Small molecules in tomato, a burger ingredient, by LC-MS/MS

Tomato was sampled as one of the ingredients of a common burger, extracted with a methanol-water mixture and analysed by reverse-phase liquid chromatography with tandem mass spectrometry in positive ion mode. Compounds were named by matching their fragmentation spectra against reference libraries, so the list favours polar, readily ionised molecules that have library entries.

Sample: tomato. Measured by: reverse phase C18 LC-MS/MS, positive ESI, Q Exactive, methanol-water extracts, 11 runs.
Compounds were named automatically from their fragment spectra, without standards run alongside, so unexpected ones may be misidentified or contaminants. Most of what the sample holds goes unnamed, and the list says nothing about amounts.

Glutamic acid	found in 11 of 11 runs
Azelaic acid	found in 10 of 11 runs
Citric acid	found in 10 of 11 runs
Tyrosine	found in 10 of 11 runs
Feruloylputrescine	found in 9 of 11 runs
Feruloyltyramine	found in 9 of 11 runs
Loliolide	found in 8 of 11 runs
Flutriafol	found in 7 of 11 runs
Sebacic acid	found in 7 of 11 runs
Trp-Phe	found in 7 of 11 runs
Arginine	found in 6 of 11 runs
Glutamine	found in 6 of 11 runs
Asp-Phe	found in 5 of 11 runs
Glycyl-phenylalanine	found in 5 of 11 runs
Pantothenic acid	found in 5 of 11 runs
Phenylalanyl-tryptophan	found in 5 of 11 runs
S-Methylmethionine	found in 5 of 11 runs
Tyrosyl-proline	found in 5 of 11 runs
Val-Trp	found in 5 of 11 runs
Val-Tyr	found in 5 of 11 runs
Serylphenylalanine	found in 4 of 11 runs
Trp-Trp	found in 4 of 11 runs
5'-Deoxy-5'-(methylsulfinyl)adenosine	found in 3 of 11 runs
Fluopyram	found in 3 of 11 runs
Suberic acid	found in 3 of 11 runs
Tetrahydroharman-3-carboxylic acid	found in 3 of 11 runs
gamma-Glutamylglutamic acid	found in 2 of 11 runs
Glu-Tyr	found in 2 of 11 runs
Histidine	found in 2 of 11 runs

Glutamic acid, the main source of tomato's savoury taste, is matched in every run, alongside citric acid, free amino acids and many small dipeptides. The hydroxycinnamic acid amides feruloyltyramine and feruloylputrescine are phenolic compounds known from tomato and other Solanaceae. The fungicides flutriafol and fluopyram are most likely residues from crop protection rather than plant metabolites.